# Blue-native band 1 of Arabidopsis leaf thylakoids: kea3-1 mutant versus wild type

KEA3 is a K+/H+ antiporter of the thylakoid membrane that moves protons out of the lumen, lowering the pH gradient that switches on photoprotective energy dissipation. Thylakoids from the kea3-1 T-DNA insertion mutant and wild-type Col-0 leaves were solubilized with a mild detergent, separated by blue-native gel electrophoresis, and one gel band was analysed by mass spectrometry.

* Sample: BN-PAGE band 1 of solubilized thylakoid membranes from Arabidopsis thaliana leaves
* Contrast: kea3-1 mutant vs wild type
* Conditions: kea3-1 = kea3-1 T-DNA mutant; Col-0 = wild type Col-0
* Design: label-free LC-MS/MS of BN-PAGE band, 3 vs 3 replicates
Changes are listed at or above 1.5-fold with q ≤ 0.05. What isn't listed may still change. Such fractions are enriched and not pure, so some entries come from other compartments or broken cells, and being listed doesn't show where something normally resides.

Of 437 proteins compared, none was higher and 1 lower in “kea3-1” than in “Col-0”.

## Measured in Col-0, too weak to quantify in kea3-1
* KEA3, K(+) efflux antiporter 3, chloroplastic  3/3 replicates

KEA3 is detected in the wild-type band but not in the mutant, consistent with the insertion abolishing the protein.